# Idiopathic pulmonary fibrosis versus non-ILD human lung: insoluble extracellular matrix fraction

Idiopathic pulmonary fibrosis (IPF) is a progressive scarring disease in which activated fibroblasts deposit excess collagen and other matrix, destroying the alveoli. Lung tissue from IPF patients and from people without interstitial lung disease was lysed in deoxycholate buffer. The insoluble pellet, enriched in extracellular matrix, was dissolved in guanidinium and compared by label-free mass spectrometry with iBAQ quantification.

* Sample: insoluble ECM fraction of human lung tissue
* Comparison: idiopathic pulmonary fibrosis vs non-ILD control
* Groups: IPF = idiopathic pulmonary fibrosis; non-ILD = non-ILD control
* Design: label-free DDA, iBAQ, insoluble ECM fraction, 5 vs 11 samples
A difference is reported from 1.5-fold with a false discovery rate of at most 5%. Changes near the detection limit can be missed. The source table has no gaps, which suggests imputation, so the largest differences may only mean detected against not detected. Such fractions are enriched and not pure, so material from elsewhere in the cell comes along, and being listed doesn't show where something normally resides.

Of 1379 proteins compared, 19 were higher and 22 lower in “IPF” than in “non-ILD”.

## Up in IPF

| gene | protein | fold | consistent replicates | q |
| --- | --- | --- | --- | --- |
| BPIFB1 | BPI fold-containing family B member 1 | 510× | 5/5 | 0.0003 |
| LGALS7 | Galectin-7 | 25× | 5/5 | 0.006 |
| COMP | Cartilage oligomeric matrix protein | 14× | 4/5 | 0.01 |
| SERPINF1 | Pigment epithelium-derived factor | 14× | 5/5 | 0.002 |
| MMP7 | Matrilysin | 14× | 5/5 | 0.01 |
| MUC5B | Mucin-5B | 12× | 5/5 | 0.01 |
| PIGR | Polymeric immunoglobulin receptor | 11× | 5/5 | 0.005 |
| GCA | Grancalcin | 9.2× | 5/5 | 0.02 |
| SPATA18 | Mitochondria-eating protein | 7× | 5/5 | 0.03 |
| DMBT1 | Scavenger receptor cysteine-rich domain-containing protein DMBT1 | 6.5× | 5/5 | 0.04 |
| KRT18 | Keratin, type I cytoskeletal 18 | 6.4× | 5/5 | 0.04 |
| GSR | Glutathione reductase, mitochondrial | 5.1× | 5/5 | 0.02 |
| TNC | Tenascin | 4.9× | 5/5 | 0.002 |
| EEF1G | Elongation factor 1-gamma | 4.6× | 5/5 | 0.03 |
| SFTPB | Pulmonary surfactant-associated protein B | 4.1× | 5/5 | 0.02 |
| IGL1 | Immunoglobulin lambda-1 light chain | 3.7× | 5/5 | 0.02 |
| CROCC2 | Ciliary rootlet coiled-coil protein 2 | 3.7× | 5/5 | 0.04 |
| IGHA1 | Immunoglobulin heavy constant alpha 1 | 3.2× | 5/5 | 0.02 |
| IGKV3-20 | Immunoglobulin kappa variable 3-20 | 2.9× | 5/5 | 0.02 |

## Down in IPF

| gene name | protein name | fold | consistent replicates | q |
| --- | --- | --- | --- | --- |
| AGER | Advanced glycosylation end product-specific receptor | 92× | 5/5 | 2e-05 |
| CA4 | Carbonic anhydrase 4 | 65× | 5/5 | 0.0006 |
| GDF10 | Growth/differentiation factor 10 | 25× | 5/5 | 0.03 |
| CDH13 | Cadherin-13 | 18× | 5/5 | 0.003 |
| COL4A3 | Collagen alpha-3(IV) chain | 16× | 4/5 | 0.01 |
| RNASE4 | Ribonuclease 4 | 16× | 5/5 | 0.04 |
| HSD17B4 | Peroxisomal multifunctional enzyme type 2 | 11× | 5/5 | 0.0006 |
| CRTAC1 | Cartilage acidic protein 1 | 11× | 5/5 | 0.006 |
| C1QTNF7 | Complement C1q tumor necrosis factor-related protein 7 | 9.8× | 5/5 | 0.02 |
| BCAM | Basal cell adhesion molecule | 9.6× | 5/5 | 0.0008 |
| AQP4 | Aquaporin-4 | 9.4× | 4/5 | 0.05 |
| FGF2 | Fibroblast growth factor 2 | 8.7× | 5/5 | 0.003 |
| LAMB3 | Laminin subunit beta-3 | 7.9× | 5/5 | 0.002 |
| OLFML3 | Olfactomedin-like protein 3 | 7.2× | 4/5 | 0.02 |
| COL6A6 | Collagen alpha-6(VI) chain | 7.2× | 5/5 | 0.003 |
| LAMA3 | Laminin subunit alpha-3 | 6.9× | 5/5 | 0.001 |
| AGRN | Agrin | 6.3× | 5/5 | 0.0008 |
| LAMC2 | Laminin subunit gamma-2 | 5.5× | 5/5 | 0.003 |
| PCYOX1 | Prenylcysteine oxidase 1 | 5.4× | 5/5 | 0.02 |
| CAT | Catalase | 4.8× | 5/5 | 0.02 |
| OLFML1 | Olfactomedin-like protein 1 | 4.6× | 5/5 | 0.01 |
| CD55 | Complement decay-accelerating factor | 2.9× | 5/5 | 0.05 |

Proteins of airway-type epithelium rise in IPF, including BPIFB1, mucin-5B, the polymeric immunoglobulin receptor and keratin 18. This fits the bronchiolized, mucus-filled honeycomb cysts typical of the disease, and the matrilysin (MMP7) and COMP increases match known IPF markers. Falls in AGER, carbonic anhydrase 4, collagen IV alpha-3 and laminin-332 chains mark loss of alveolar epithelium, capillaries and their basement membranes. Much of the list therefore reflects a shift in tissue composition and not only changes within cells.